## Cupriavidus metallidurans minE – Cell division topological specificity factor

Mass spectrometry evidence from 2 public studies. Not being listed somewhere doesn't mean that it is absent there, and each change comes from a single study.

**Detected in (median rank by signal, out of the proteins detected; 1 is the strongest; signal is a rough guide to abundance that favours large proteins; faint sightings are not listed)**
cultured cells | no. 990 of 2100 (2 studies, 830 to 1200)

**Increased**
copper (5 days) vs untreated [Cupriavidus metallidurans CH34 cells in mineral water]: 2.2× (n=3)
copper ions (2 days) vs untreated [Cupriavidus metallidurans CH34 cells in mineral water]: 3.6× (n=3)
copper ions (3 days) vs untreated [Cupriavidus metallidurans CH34 cells in mineral water]: 3.8× (n=3)
copper ions (4 days) vs untreated [Cupriavidus metallidurans CH34 cells in mineral water]: 3.1× (n=3)